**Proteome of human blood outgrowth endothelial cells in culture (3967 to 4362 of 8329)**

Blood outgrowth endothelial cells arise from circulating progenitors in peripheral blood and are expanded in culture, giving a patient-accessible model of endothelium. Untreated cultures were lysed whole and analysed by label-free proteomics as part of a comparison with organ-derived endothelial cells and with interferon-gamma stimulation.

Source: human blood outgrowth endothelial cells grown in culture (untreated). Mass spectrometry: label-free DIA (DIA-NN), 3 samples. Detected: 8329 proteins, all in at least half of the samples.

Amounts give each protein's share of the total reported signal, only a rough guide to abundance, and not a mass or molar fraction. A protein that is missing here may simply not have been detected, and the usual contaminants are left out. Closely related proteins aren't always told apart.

| symbol | protein name | abundance (ppm) | seen in |
| --- | --- | --- | --- |
| MTARC2 | Mitochondrial amidoxime reducing component 2 | 18 | 3/3 |
| FNTB | Protein farnesyltransferase subunit beta | 18 | 3/3 |
| HGH1 | Protein HGH1 homolog | 18 | 3/3 |
| GCC1 | GRIP and coiled-coil domain-containing protein 1 | 18 | 3/3 |
| NHERF2 | Na(+)/H(+) exchange regulatory cofactor NHE-RF2 | 18 | 3/3 |
| PCK2 | Phosphoenolpyruvate carboxykinase [GTP], mitochondrial | 18 | 3/3 |
| COG6 | Conserved oligomeric Golgi complex subunit 6 | 17 | 3/3 |
| CSNK1E | Casein kinase I isoform epsilon | 17 | 3/3 |
| PTPN9 | Tyrosine-protein phosphatase non-receptor type 9 | 17 | 3/3 |
| LRATD2 | Protein LRATD2 | 17 | 3/3 |
| ABRAXAS2 | BRISC complex subunit Abraxas 2 | 17 | 3/3 |
| RRP8 | Ribosomal RNA-processing protein 8 | 17 | 3/3 |
| DIPK1B | Divergent protein kinase domain 1B | 17 | 3/3 |
| AARS2 | Alanine--tRNA ligase, mitochondrial | 17 | 3/3 |
| BAG2 | BAG family molecular chaperone regulator 2 | 17 | 3/3 |
| TCF12 | Transcription factor 12 | 17 | 3/3 |
| JMJD6 | Bifunctional arginine demethylase and lysyl-hydroxylase JMJD6 | 17 | 3/3 |
| HSD17B8 | (3R)-3-hydroxyacyl-CoA dehydrogenase | 17 | 3/3 |
| IKBKB | Inhibitor of nuclear factor kappa-B kinase subunit beta | 17 | 3/3 |
| TAOK2 | Serine/threonine-protein kinase TAO2 | 17 | 3/3 |
| SSH3 | Protein phosphatase Slingshot homolog 3 | 17 | 3/3 |
| PLPP3 | Phospholipid phosphatase 3 | 17 | 3/3 |
| SLC25A29 | Mitochondrial basic amino acids transporter | 17 | 3/3 |
| ARHGAP31 | Rho GTPase-activating protein 31 | 17 | 3/3 |
| GNL2 | Nucleolar GTP-binding protein 2 | 17 | 3/3 |
| ARB2A | Cotranscriptional regulator ARB2A | 17 | 3/3 |
| SRPK2 | SRSF protein kinase 2 | 17 | 3/3 |
| NOC4L | Nucleolar complex protein 4 homolog | 17 | 3/3 |
| PLSCR1 | Phospholipid scramblase 1 | 17 | 3/3 |
| AGO1 | Protein argonaute-1 | 17 | 3/3 |
| MSH6 | DNA mismatch repair protein Msh6 | 17 | 3/3 |
| YTHDC1 | YTH domain-containing protein 1 | 17 | 3/3 |
| WIPF1 | WAS/WASL-interacting protein family member 1 | 17 | 3/3 |
| PAF1 | RNA polymerase II-associated factor 1 homolog | 17 | 3/3 |
| C19orf25 | UPF0449 protein C19orf25 | 17 | 3/3 |
| CALCRL | Calcitonin gene-related peptide type 1 receptor | 17 | 3/3 |
| CASP1 | Caspase-1 | 17 | 3/3 |
| MRPL57 | Large ribosomal subunit protein mL63 | 17 | 3/3 |
| DDX39A | ATP-dependent RNA helicase DDX39A | 17 | 3/3 |
| CDKN1A | Cyclin-dependent kinase inhibitor 1 | 17 | 3/3 |
| BCKDHA | 2-oxoisovalerate dehydrogenase subunit alpha, mitochondrial | 17 | 3/3 |
| LNPK | Endoplasmic reticulum junction formation protein lunapark | 17 | 3/3 |
| MTMR10 | Myotubularin-related protein 10 | 17 | 3/3 |
| PTPRK | Receptor-type tyrosine-protein phosphatase kappa | 17 | 3/3 |
| CTDP1 | RNA polymerase II subunit A C-terminal domain phosphatase | 17 | 3/3 |
| RPTOR | Regulatory-associated protein of mTOR | 17 | 3/3 |
| MECP2 | Methyl-CpG-binding protein 2 | 17 | 3/3 |
| CRTC1 | CREB-regulated transcription coactivator 1 | 17 | 3/3 |
| SLC25A15 | Mitochondrial ornithine transporter 1 | 17 | 3/3 |
| FADD | FAS-associated death domain protein | 17 | 3/3 |
| NCS1 | Neuronal calcium sensor 1 | 17 | 3/3 |
| PLEKHG1 | Pleckstrin homology domain-containing family G member 1 | 17 | 3/3 |
| FAR1 | Fatty acyl-CoA reductase 1 | 17 | 3/3 |
| RRP15 | RRP15-like protein | 17 | 3/3 |
| TK2 | Thymidine kinase 2, mitochondrial | 17 | 3/3 |
| NDUFAF7 | Protein arginine methyltransferase NDUFAF7, mitochondrial | 17 | 3/3 |
| B3GLCT | Beta-1,3-glucosyltransferase | 17 | 3/3 |
| CHAMP1 | Chromosome alignment-maintaining phosphoprotein 1 | 17 | 3/3 |
| KDM4B | Lysine-specific demethylase 4B | 17 | 3/3 |
| PARP12 | Protein mono-ADP-ribosyltransferase PARP12 | 17 | 3/3 |
| MINDY3 | Ubiquitin carboxyl-terminal hydrolase MINDY-3 | 17 | 3/3 |
| SCFD2 | Sec1 family domain-containing protein 2 | 17 | 3/3 |
| UTP14A | U3 small nucleolar RNA-associated protein 14 homolog A | 17 | 3/3 |
| PPAN | Suppressor of SWI4 1 homolog | 17 | 3/3 |
| PRPSAP1 | Phosphoribosyl pyrophosphate synthase-associated protein 1 | 17 | 3/3 |
| CCPG1 | Cell cycle progression protein 1 | 17 | 3/3 |
| PPP1R2 | Protein phosphatase inhibitor 2 | 17 | 3/3 |
| CHCHD4 | Mitochondrial intermembrane space import and assembly protein 40 | 17 | 3/3 |
| ALG9 | Alpha-1,2-mannosyltransferase ALG9 | 17 | 3/3 |
| UBA5 | Ubiquitin-like modifier-activating enzyme 5 | 17 | 3/3 |
| WDR70 | WD repeat-containing protein 70 | 17 | 3/3 |
| ADAMTS18 | A disintegrin and metalloproteinase with thrombospondin motifs 18 | 17 | 3/3 |
| NELFB | Negative elongation factor B | 17 | 3/3 |
| BLOC1S1 | Biogenesis of lysosome-related organelles complex 1 subunit 1 | 17 | 3/3 |
| PPIG | Peptidyl-prolyl cis-trans isomerase G | 17 | 3/3 |
| NEDD4 | E3 ubiquitin-protein ligase NEDD4 | 17 | 3/3 |
| MAP7D3 | MAP7 domain-containing protein 3 | 17 | 3/3 |
| RING1 | E3 ubiquitin-protein ligase RING1 | 17 | 3/3 |
| SEPHS2 | Selenide, water dikinase 2 | 17 | 3/3 |
| DIP2B | Disco-interacting protein 2 homolog B | 17 | 3/3 |
| BCCIP | BRCA2 and CDKN1A-interacting protein | 17 | 3/3 |
| EPHB2 | Ephrin type-B receptor 2 | 17 | 3/3 |
| PHYKPL | 5-phosphohydroxy-L-lysine phospho-lyase | 17 | 3/3 |
| WASHC2A/WASHC2C | WASH complex subunit 2A | 17 | 3/3 |
| MRPS9 | Small ribosomal subunit protein uS9m | 17 | 3/3 |
| RFLNA | Refilin-A | 17 | 3/3 |
| LLPH | Protein LLP homolog | 17 | 3/3 |
| DNAJC5 | DnaJ homolog subfamily C member 5 | 17 | 3/3 |
| YY2/YY1 | Transcription factor YY2 | 17 | 3/3 |
| CASK | Peripheral plasma membrane protein CASK | 17 | 3/3 |
| ERF | ETS domain-containing transcription factor ERF | 17 | 3/3 |
| SOAT1 | Sterol O-acyltransferase 1 | 17 | 3/3 |
| NUMBL | Numb-like protein | 17 | 3/3 |
| EIF4EBP1 | Eukaryotic translation initiation factor 4E-binding protein 1 | 17 | 3/3 |
| RNGTT | mRNA-capping enzyme | 17 | 3/3 |
| HBS1L | HBS1-like protein | 17 | 3/3 |
| TOR2A | Torsin-2A | 17 | 3/3 |
| TRIM33 | E3 ubiquitin-protein ligase TRIM33 | 17 | 3/3 |
| ARMC6 | Armadillo repeat-containing protein 6 | 17 | 3/3 |
| ADGRL2 | Adhesion G protein-coupled receptor L2 | 17 | 3/3 |
| CYFIP2 | Cytoplasmic FMR1-interacting protein 2 | 17 | 3/3 |
| EPM2AIP1 | EPM2A-interacting protein 1 | 17 | 3/3 |
| TMEM181 | Transmembrane protein 181 | 17 | 3/3 |
| XAB2 | Pre-mRNA-splicing factor SYF1 | 17 | 3/3 |
| SELENOK | Selenoprotein K | 17 | 3/3 |
| IFI44L | Interferon-induced protein 44-like | 17 | 2/3 |
| TP53BP2 | Apoptosis-stimulating of p53 protein 2 | 17 | 3/3 |
| DDX50 | ATP-dependent RNA helicase DDX50 | 17 | 3/3 |
| RICTOR | Rapamycin-insensitive companion of mTOR | 17 | 3/3 |
| SIPA1L3 | Signal-induced proliferation-associated 1-like protein 3 | 17 | 3/3 |
| NEU1 | Sialidase-1 | 17 | 3/3 |
| TPD52 | Tumor protein D52 | 17 | 3/3 |
| METTL13 | eEF1A lysine and N-terminal methyltransferase | 17 | 3/3 |
| RBM27 | RNA-binding protein 27 | 17 | 3/3 |
| PRPS1 | Ribose-phosphate pyrophosphokinase 1 | 17 | 3/3 |
| SMARCC1 | SWI/SNF complex subunit SMARCC1 | 17 | 3/3 |
| ARMCX2 | Armadillo repeat-containing X-linked protein 2 | 17 | 3/3 |
| MICU1 | Calcium uptake protein 1, mitochondrial | 17 | 3/3 |
| MRM3 | rRNA methyltransferase 3, mitochondrial | 17 | 3/3 |
| TBC1D17 | TBC1 domain family member 17 | 17 | 3/3 |
| RWDD4 | RWD domain-containing protein 4 | 17 | 3/3 |
| SLC43A3 | Equilibrative nucleobase transporter 1 | 17 | 3/3 |
| PCYOX1L | Prenylcysteine oxidase 1-like | 17 | 3/3 |
| SUN1 | SUN domain-containing protein 1 | 17 | 3/3 |
| COA7 | Cytochrome c oxidase assembly factor 7 | 17 | 3/3 |
| CPSF4 | Cleavage and polyadenylation specificity factor subunit 4 | 17 | 3/3 |
| RBM12B | RNA-binding protein 12B | 17 | 3/3 |
| NUP37 | Nucleoporin Nup37 | 17 | 3/3 |
| ERCC4 | DNA repair endonuclease XPF | 16 | 3/3 |
| PPP1R9B | Neurabin-2 | 16 | 3/3 |
| DENND3 | DENN domain-containing protein 3 | 16 | 3/3 |
| KSR1 | Kinase suppressor of Ras 1 | 16 | 3/3 |
| GATAD2A | Transcriptional repressor p66-alpha | 16 | 3/3 |
| LYAR | Cell growth-regulating nucleolar protein | 16 | 3/3 |
| TUSC2 | Tumor suppressor candidate 2 | 16 | 3/3 |
| SNAP47 | Synaptosomal-associated protein 47 | 16 | 3/3 |
| TRMT1 | tRNA (guanine(26)-N(2))-dimethyltransferase | 16 | 3/3 |
| PTRH1 | Peptidyl-tRNA hydrolase | 16 | 3/3 |
| EXOSC9 | Exosome complex component RRP45 | 16 | 3/3 |
| UBAC2 | Ubiquitin-associated domain-containing protein 2 | 16 | 3/3 |
| LRRC8D | Volume-regulated anion channel subunit LRRC8D | 16 | 3/3 |
| NOP53 | Ribosome biogenesis protein NOP53 | 16 | 3/3 |
| SNX29 | Sorting nexin-29 | 16 | 3/3 |
| POTEJ | POTE ankyrin domain family member J | 16 | 3/3 |
| DPAGT1 | UDP-N-acetylglucosamine--dolichyl-phosphate N-acetylglucosaminephosphotransferase | 16 | 3/3 |
| C1GALT1 | Glycoprotein-N-acetylgalactosamine 3-beta-galactosyltransferase 1 | 16 | 3/3 |
| ARHGAP35 | Rho GTPase-activating protein 35 | 16 | 3/3 |
| HAX1 | HCLS1-associated protein X-1 | 16 | 3/3 |
| FBXL8 | F-box/LRR-repeat protein 8 | 16 | 3/3 |
| PNKP | Bifunctional polynucleotide phosphatase/kinase | 16 | 3/3 |
| KLHL9/KLHL13 | Kelch-like protein 9 | 16 | 3/3 |
| FAM171A1 | Protein FAM171A1 | 16 | 3/3 |
| GON7 | EKC/KEOPS complex subunit GON7 | 16 | 3/3 |
| RAB4B | Ras-related protein Rab-4B | 16 | 3/3 |
| ZNF346 | Zinc finger protein 346 | 16 | 3/3 |
| APAF1 | Apoptotic protease-activating factor 1 | 16 | 3/3 |
| TRIAP1 | TP53-regulated inhibitor of apoptosis 1 | 16 | 3/3 |
| PLAU | Urokinase-type plasminogen activator | 16 | 3/3 |
| RMC1 | Regulator of MON1-CCZ1 complex | 16 | 3/3 |
| MSTO1 | Protein misato homolog 1 | 16 | 3/3 |
| CLCN3 | H(+)/Cl(-) exchange transporter 3 | 16 | 3/3 |
| SELENOO | Protein adenylyltransferase SelO, mitochondrial | 16 | 3/3 |
| CNOT11 | CCR4-NOT transcription complex subunit 11 | 16 | 3/3 |
| GPKOW | G-patch domain and KOW motifs-containing protein | 16 | 3/3 |
| MIA2 | Melanoma inhibitory activity protein 2 | 16 | 3/3 |
| COG4 | Conserved oligomeric Golgi complex subunit 4 | 16 | 3/3 |
| PPP4R2 | Serine/threonine-protein phosphatase 4 regulatory subunit 2 | 16 | 3/3 |
| SELENOI | Ethanolaminephosphotransferase 1 | 16 | 3/3 |
| SMARCE1 | SWI/SNF-related matrix-associated actin-dependent regulator of chromatin subfamily E member 1 | 16 | 3/3 |
| ATP9A | Probable phospholipid-transporting ATPase IIA | 16 | 3/3 |
| AKR1C2/AKR1C1 | Aldo-keto reductase family 1 member C2 | 16 | 3/3 |
| GTF2A1 | Transcription initiation factor IIA subunit 1 | 16 | 3/3 |
| MINK1 | Misshapen-like kinase 1 | 16 | 3/3 |
| MRPL20 | Large ribosomal subunit protein bL20m | 16 | 3/3 |
| MLLT11 | Protein AF1q | 16 | 3/3 |
| GSKIP | GSK3B-interacting protein | 16 | 3/3 |
| RELL1 | RELT-like protein 1 | 16 | 3/3 |
| CYBA | Cytochrome b-245 light chain | 16 | 3/3 |
| FAM171A2 | Protein FAM171A2 | 16 | 3/3 |
| AFG2A | ATPase family gene 2 protein homolog A | 16 | 3/3 |
| NEXN | Nexilin | 16 | 3/3 |
| POLR2M | DNA-directed RNA polymerase II subunit GRINL1A | 16 | 3/3 |
| LGALS8 | Galectin-8 | 16 | 3/3 |
| NMRK1 | Nicotinamide riboside kinase 1 | 16 | 3/3 |
| GOLGA1 | Golgin subfamily A member 1 | 16 | 3/3 |
| TATDN1 | Deoxyribonuclease TATDN1 | 16 | 3/3 |
| BLOC1S4 | Biogenesis of lysosome-related organelles complex 1 subunit 4 | 16 | 3/3 |
| KEAP1 | Kelch-like ECH-associated protein 1 | 16 | 3/3 |
| SMARCB1 | SWI/SNF-related matrix-associated actin-dependent regulator of chromatin subfamily B member 1 | 16 | 3/3 |
| HTT | Huntingtin | 16 | 3/3 |
| RNF121 | E3 ubiquitin ligase RNF121 | 16 | 3/3 |
| EDEM3 | ER degradation-enhancing alpha-mannosidase-like protein 3 | 16 | 3/3 |
| IRAK4 | Interleukin-1 receptor-associated kinase 4 | 16 | 3/3 |
| MACO1 | Macoilin | 16 | 3/3 |
| MICALL2 | MICAL-like protein 2 | 16 | 3/3 |
| ARHGEF6 | Rho guanine nucleotide exchange factor 6 | 16 | 3/3 |
| EMCN | Endomucin | 16 | 3/3 |
| MAD1L1 | Mitotic spindle assembly checkpoint protein MAD1 | 16 | 3/3 |
| CTBS | Di-N-acetylchitobiase | 16 | 3/3 |
| INTS13 | Integrator complex subunit 13 | 16 | 3/3 |
| BMP2K | BMP-2-inducible protein kinase | 16 | 3/3 |
| TMCO3 | Transmembrane and coiled-coil domain-containing protein 3 | 16 | 3/3 |
| NAA20 | N-alpha-acetyltransferase 20 | 16 | 3/3 |
| BTN2A1 | Butyrophilin subfamily 2 member A1 | 16 | 3/3 |
| MCAT | Malonyl-CoA-acyl carrier protein transacylase, mitochondrial | 16 | 3/3 |
| RRP1B | Ribosomal RNA processing protein 1 homolog B | 16 | 3/3 |
| OCRL | Inositol polyphosphate 5-phosphatase OCRL | 16 | 3/3 |
| PDE6D | Retinal rod rhodopsin-sensitive cGMP 3',5'-cyclic phosphodiesterase subunit delta | 16 | 3/3 |
| POLR2H | DNA-directed RNA polymerases I, II, and III subunit RPABC3 | 16 | 3/3 |
| GOLGA5 | Golgin subfamily A member 5 | 16 | 3/3 |
| CCNA2 | Cyclin-A2 | 16 | 3/3 |
| IPO8 | Importin-8 | 16 | 3/3 |
| RPP38 | Ribonuclease P protein subunit p38 | 16 | 3/3 |
| RMND1 | Required for meiotic nuclear division protein 1 homolog | 16 | 3/3 |
| MEF2D | Myocyte-specific enhancer factor 2D | 16 | 3/3 |
| MPG | DNA-3-methyladenine glycosylase | 16 | 3/3 |
| NF1 | Neurofibromin | 16 | 3/3 |
| NRM | Nurim | 16 | 3/3 |
| UBE2B | Ubiquitin-conjugating enzyme E2 B | 16 | 3/3 |
| SPAG7 | Sperm-associated antigen 7 | 16 | 3/3 |
| CSNK1G1 | Casein kinase I isoform gamma-1 | 16 | 3/3 |
| TUBB8 | Tubulin beta-8 chain | 16 | 3/3 |
| MFAP1 | Microfibrillar-associated protein 1 | 16 | 3/3 |
| ELOVL5 | Very long chain fatty acid elongase 5 | 16 | 3/3 |
| KLC4 | Kinesin light chain 4 | 16 | 3/3 |
| WDR26 | WD repeat-containing protein 26 | 16 | 3/3 |
| KHDRBS3 | KH domain-containing, RNA-binding, signal transduction-associated protein 3 | 16 | 3/3 |
| BCAS3 | BCAS3 microtubule associated cell migration factor | 16 | 3/3 |
| MYL6B | Myosin light chain 6B | 16 | 3/3 |
| MAP3K3 | Mitogen-activated protein kinase kinase kinase 3 | 16 | 3/3 |
| WIPI1 | WD repeat domain phosphoinositide-interacting protein 1 | 16 | 3/3 |
| BRI3 | Membrane protein BRI3 | 16 | 3/3 |
| SMG1 | Serine/threonine-protein kinase SMG1 | 16 | 3/3 |
| AQR | RNA helicase aquarius | 16 | 3/3 |
| FMR1 | Fragile X messenger ribonucleoprotein 1 | 16 | 3/3 |
| GLMN | Glomulin | 16 | 3/3 |
| NLRX1 | NLR family member X1 | 16 | 3/3 |
| EXOSC7 | Exosome complex component RRP42 | 16 | 3/3 |
| TMEM222 | Transmembrane protein 222 | 16 | 3/3 |
| PHF6 | PHD finger protein 6 | 16 | 3/3 |
| DNAJB14 | DnaJ homolog subfamily B member 14 | 16 | 3/3 |
| USP4 | Ubiquitin carboxyl-terminal hydrolase 4 | 16 | 3/3 |
| SEC23B | Protein transport protein Sec23B | 16 | 3/3 |
| CIAO2A | Cytosolic iron-sulfur assembly component 2A | 16 | 3/3 |
| CDC34 | Ubiquitin-conjugating enzyme E2 R1 | 16 | 3/3 |
| CDC23 | Cell division cycle protein 23 homolog | 16 | 3/3 |
| GALK2 | N-acetylgalactosamine kinase | 16 | 3/3 |
| SRC | Proto-oncogene tyrosine-protein kinase Src | 16 | 3/3 |
| LAMA3 | Laminin subunit alpha-3 | 16 | 3/3 |
| IMP3 | U3 small nucleolar ribonucleoprotein protein IMP3 | 16 | 3/3 |
| DCAF13 | DDB1- and CUL4-associated factor 13 | 16 | 3/3 |
| DDHD2 | Triacylglycerol hydrolase DDHD2 | 16 | 3/3 |
| EXOG | Nuclease EXOG, mitochondrial | 16 | 3/3 |
| ALG6 | Dolichyl pyrophosphate Man9GlcNAc2 alpha-1,3-glucosyltransferase | 16 | 3/3 |
| GOLM1 | Golgi membrane protein 1 | 15 | 3/3 |
| ADAMTS7 | A disintegrin and metalloproteinase with thrombospondin motifs 7 | 15 | 3/3 |
| IPO11 | Importin-11 | 15 | 3/3 |
| MANBA | Beta-mannosidase | 15 | 3/3 |
| NRBF2 | Nuclear receptor-binding factor 2 | 15 | 3/3 |
| XPO4 | Exportin-4 | 15 | 3/3 |
| CDC16 | Cell division cycle protein 16 homolog | 15 | 3/3 |
| FAR2 | Fatty acyl-CoA reductase 2 | 15 | 3/3 |
| CCDC86 | Coiled-coil domain-containing protein 86 | 15 | 3/3 |
| HLA-E | HLA class I histocompatibility antigen, alpha chain E | 15 | 3/3 |
| RASAL3 | RAS protein activator like-3 | 15 | 2/3 |
| PPP2R5A | Serine/threonine-protein phosphatase 2A 56 kDa regulatory subunit alpha isoform | 15 | 3/3 |
| VWA1 | von Willebrand factor A domain-containing protein 1 | 15 | 3/3 |
| NEGR1 | Neuronal growth regulator 1 | 15 | 3/3 |
| SUSD5 | Sushi domain-containing protein 5 | 15 | 3/3 |
| TMEM230 | Transmembrane protein 230 | 15 | 3/3 |
| HLA-DPB1 | HLA class II histocompatibility antigen, DP beta 1 chain | 15 | 2/3 |
| GPN1 | GPN-loop GTPase 1 | 15 | 3/3 |
| TTC28 | Tetratricopeptide repeat protein 28 | 15 | 3/3 |
| SLC38A7 | Sodium-coupled neutral amino acid transporter 7 | 15 | 3/3 |
| ASS1 | Argininosuccinate synthase | 15 | 3/3 |
| MOSPD2 | Motile sperm domain-containing protein 2 | 15 | 3/3 |
| LYRM2 | LYR motif-containing protein 2 | 15 | 3/3 |
| ASAP1 | Arf-GAP with SH3 domain, ANK repeat and PH domain-containing protein 1 | 15 | 3/3 |
| FAM210A | Protein FAM210A | 15 | 3/3 |
| COL6A1 | Collagen alpha-1(VI) chain | 15 | 3/3 |
| SCARB1 | Scavenger receptor class B member 1 | 15 | 3/3 |
| PPP1R10 | Serine/threonine-protein phosphatase 1 regulatory subunit 10 | 15 | 3/3 |
| CAPN15 | Calpain-15 | 15 | 3/3 |
| TRIP13 | Pachytene checkpoint protein 2 homolog | 15 | 3/3 |
| SACS | Sacsin | 15 | 3/3 |
| NAA35 | N-alpha-acetyltransferase 35, NatC auxiliary subunit | 15 | 3/3 |
| NISCH | Nischarin | 15 | 3/3 |
| PPP6R1 | Serine/threonine-protein phosphatase 6 regulatory subunit 1 | 15 | 3/3 |
| ARHGEF17 | Rho guanine nucleotide exchange factor 17 | 15 | 3/3 |
| NELFA | Negative elongation factor A | 15 | 3/3 |
| MMP15 | Matrix metalloproteinase-15 | 15 | 3/3 |
| FPGT | Fucose-1-phosphate guanylyltransferase | 15 | 3/3 |
| CLN6 | Ceroid-lipofuscinosis neuronal protein 6 | 15 | 3/3 |
| C14orf119 | Uncharacterized protein C14orf119 | 15 | 3/3 |
| PCBD2 | Pterin-4-alpha-carbinolamine dehydratase 2 | 15 | 3/3 |
| DNAJC16 | DnaJ homolog subfamily C member 16 | 15 | 3/3 |
| OTULIN | Ubiquitin thioesterase otulin | 15 | 3/3 |
| CHURC1 | Protein Churchill | 15 | 3/3 |
| F8 | Coagulation factor VIII | 15 | 2/3 |
| SEC14L1 | SEC14-like protein 1 | 15 | 3/3 |
| PPFIA1 | Liprin-alpha-1 | 15 | 3/3 |
| EHHADH | Peroxisomal bifunctional enzyme | 15 | 3/3 |
| MSRA | Mitochondrial peptide methionine sulfoxide reductase | 15 | 3/3 |
| PUS1 | Pseudouridylate synthase 1 homolog | 15 | 3/3 |
| ZCCHC8 | Zinc finger CCHC domain-containing protein 8 | 15 | 3/3 |
| COG5 | Conserved oligomeric Golgi complex subunit 5 | 15 | 3/3 |
| CCDC43 | Coiled-coil domain-containing protein 43 | 15 | 3/3 |
| NPM3 | Nucleoplasmin-3 | 15 | 3/3 |
| ADNP | Activity-dependent neuroprotector homeobox protein | 15 | 3/3 |
| NXT2/NXT1 | NTF2-related export protein 2 | 15 | 3/3 |
| SEL1L3 | Protein sel-1 homolog 3 | 15 | 3/3 |
| ELP3 | Elongator complex protein 3 | 15 | 3/3 |
| NOP9 | Nucleolar protein 9 | 15 | 3/3 |
| CASP10 | Caspase-10 | 15 | 3/3 |
| MTM1 | Myotubularin | 15 | 3/3 |
| HMCN1 | Hemicentin-1 | 15 | 3/3 |
| CMC2 | COX assembly mitochondrial protein 2 homolog | 15 | 3/3 |
| CTSO | Cathepsin O | 15 | 3/3 |
| RBM28 | RNA-binding protein 28 | 15 | 3/3 |
| PXDC1 | PX domain-containing protein 1 | 15 | 3/3 |
| FDFT1 | Squalene synthase | 15 | 3/3 |
| CLEC3B | Tetranectin | 15 | 3/3 |
| ACAD8 | Isobutyryl-CoA dehydrogenase, mitochondrial | 15 | 3/3 |
| KATNAL1 | Katanin p60 ATPase-containing subunit A-like 1 | 15 | 3/3 |
| EVI5 | Ecotropic viral integration site 5 protein homolog | 15 | 3/3 |
| AACS | Acetoacetyl-CoA synthetase | 15 | 3/3 |
| BAIAP2 | BAR/IMD domain-containing adapter protein 2 | 15 | 3/3 |
| HYCC1 | Hyccin | 15 | 3/3 |
| CORO1A | Coronin-1A | 15 | 3/3 |
| PPP2R5C | Serine/threonine-protein phosphatase 2A 56 kDa regulatory subunit gamma isoform | 15 | 3/3 |
| GALC | Galactocerebrosidase | 15 | 3/3 |
| ICOSLG | ICOS ligand | 15 | 3/3 |
| FN3K | Fructosamine-3-kinase | 15 | 3/3 |
| PPHLN1 | Periphilin-1 | 15 | 3/3 |
| KLC2 | Kinesin light chain 2 | 15 | 3/3 |
| ACADS | Short-chain specific acyl-CoA dehydrogenase, mitochondrial | 15 | 3/3 |
| LZTFL1 | Leucine zipper transcription factor-like protein 1 | 15 | 3/3 |
| RNF214 | RING finger protein 214 | 15 | 3/3 |
| TMF1 | TATA element modulatory factor | 15 | 3/3 |
| TACO1 | Translational activator of cytochrome c oxidase 1 | 15 | 3/3 |
| TTC21B | Tetratricopeptide repeat protein 21B | 15 | 3/3 |
| TMEM104 | Transmembrane protein 104 | 15 | 3/3 |
| MRTFB | Myocardin-related transcription factor B | 15 | 3/3 |
| STAT5B | Signal transducer and activator of transcription 5B | 15 | 3/3 |
| MAEA | E3 ubiquitin-protein transferase MAEA | 15 | 3/3 |
| ST6GALNAC3 | Alpha-N-acetylgalactosaminide alpha-2,6-sialyltransferase 3 | 15 | 3/3 |
| FAM118B | Protein FAM118B | 15 | 3/3 |
| CLDN5 | Claudin-5 | 15 | 3/3 |
| GRK5 | G protein-coupled receptor kinase 5 | 15 | 3/3 |
| ATP13A3 | Polyamine-transporting ATPase 13A3 | 15 | 3/3 |
| KLHL4 | Kelch-like protein 4 | 15 | 3/3 |
| NAGPA | N-acetylglucosamine-1-phosphodiester alpha-N-acetylglucosaminidase | 15 | 3/3 |
| CMTM3 | CKLF-like MARVEL transmembrane domain-containing protein 3 | 15 | 3/3 |
| RNF114 | E3 ubiquitin-protein ligase RNF114 | 15 | 3/3 |
| MARK2 | Serine/threonine-protein kinase MARK2 | 15 | 3/3 |
| FGGY | FGGY carbohydrate kinase domain-containing protein | 15 | 3/3 |
| SLC4A1AP | Kanadaptin | 15 | 3/3 |
| CERCAM | Inactive glycosyltransferase 25 family member 3 | 15 | 3/3 |
| GALT | Galactose-1-phosphate uridylyltransferase | 15 | 3/3 |
| C1orf50 | Uncharacterized protein C1orf50 | 15 | 3/3 |
| UBQLN2 | Ubiquilin-2 | 15 | 3/3 |
| ARFGEF2 | Brefeldin A-inhibited guanine nucleotide-exchange protein 2 | 15 | 3/3 |
| SLC2A3 | Solute carrier family 2, facilitated glucose transporter member 3 | 15 | 3/3 |
| TMT1A | Thiol S-methyltransferase TMT1A | 15 | 3/3 |
| DIMT1 | Dimethyladenosine transferase | 15 | 3/3 |
| CTR9 | RNA polymerase-associated protein CTR9 homolog | 15 | 3/3 |
| ELP1 | Elongator complex protein 1 | 15 | 3/3 |
| YAP1 | Transcriptional coactivator YAP1 | 15 | 3/3 |
| KDM1A | Lysine-specific histone demethylase 1A | 15 | 3/3 |
| RBM34 | RNA-binding protein 34 | 15 | 3/3 |
| SMIM12 | Small integral membrane protein 12 | 15 | 3/3 |
| YY1 | Transcriptional repressor protein YY1 | 15 | 3/3 |
| DHX36 | ATP-dependent DNA/RNA helicase DHX36 | 15 | 3/3 |
| GTF2E1 | General transcription factor IIE subunit 1 | 15 | 3/3 |
| COQ9 | Ubiquinone biosynthesis protein COQ9, mitochondrial | 15 | 3/3 |
| CLIC2 | Chloride intracellular channel protein 2 | 15 | 3/3 |
| RCOR3 | REST corepressor 3 | 15 | 3/3 |
| SUPT5H | Transcription elongation factor SPT5 | 15 | 3/3 |
| C1orf52 | UPF0690 protein C1orf52 | 15 | 3/3 |
| OTUD6B | Deubiquitinase OTUD6B | 15 | 3/3 |
| TGFBRAP1 | Transforming growth factor-beta receptor-associated protein 1 | 15 | 3/3 |
| TNFRSF12A | Tumor necrosis factor receptor superfamily member 12A | 15 | 3/3 |
| CDK6 | Cyclin-dependent kinase 6 | 15 | 3/3 |
| CNOT7 | CCR4-NOT transcription complex subunit 7 | 15 | 3/3 |
| CAMSAP2 | Calmodulin-regulated spectrin-associated protein 2 | 15 | 3/3 |
| GNB1L | Guanine nucleotide-binding protein subunit beta-like protein 1 | 15 | 3/3 |
| ISCU | Iron-sulfur cluster assembly enzyme ISCU | 15 | 3/3 |
| RBCK1 | RanBP-type and C3HC4-type zinc finger-containing protein 1 | 15 | 3/3 |
| KANK2 | KN motif and ankyrin repeat domain-containing protein 2 | 14 | 3/3 |
| PCNT | Pericentrin | 14 | 3/3 |
| ITPRIP | Inositol 1,4,5-trisphosphate receptor-interacting protein | 14 | 3/3 |
| PHC2 | Polyhomeotic-like protein 2 | 14 | 3/3 |
| LSM14B | Protein LSM14 homolog B | 14 | 3/3 |
| KLHL25 | Kelch-like protein 25 | 14 | 3/3 |
| SCD5 | Stearoyl-CoA desaturase 5 | 14 | 3/3 |
| MBNL2 | Muscleblind-like protein 2 | 14 | 3/3 |